## Macaca fascicularis DLGAP4 (DLG associated protein 4)

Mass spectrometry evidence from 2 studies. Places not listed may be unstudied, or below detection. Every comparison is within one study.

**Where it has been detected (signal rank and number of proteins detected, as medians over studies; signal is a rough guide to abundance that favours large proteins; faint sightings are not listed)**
• cerebral cortex | no. 1800 of 5300 (1 study)
• spinal cord | no. 3200 of 5200 (1 study)

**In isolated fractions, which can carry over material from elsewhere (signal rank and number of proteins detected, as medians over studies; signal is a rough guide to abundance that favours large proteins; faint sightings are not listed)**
• cerebral cortex, synaptosomes | no. 1700 of 7900 (1 study)